CNTN4 – Contactin 4, Macaca mulatta [F7GQV0]

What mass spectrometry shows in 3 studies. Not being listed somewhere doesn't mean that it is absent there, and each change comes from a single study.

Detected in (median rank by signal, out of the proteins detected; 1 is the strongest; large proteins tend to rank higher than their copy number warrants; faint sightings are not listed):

cerebrospinal fluid: rank 520 of 750 (1 study)
seminal plasma: rank 1100 of 1600 (1 study)
supramarginal gyrus: rank 3700 of 6200 (1 study)
frontal pole: rank 3800 of 6000 (1 study)
superior temporal gyrus: rank 3800 of 6000 (1 study)

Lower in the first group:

supramarginal gyrus of the brain of female rhesus macaques; elderly (23-27 years) vs juvenile (3 years): 1.5x (n=4)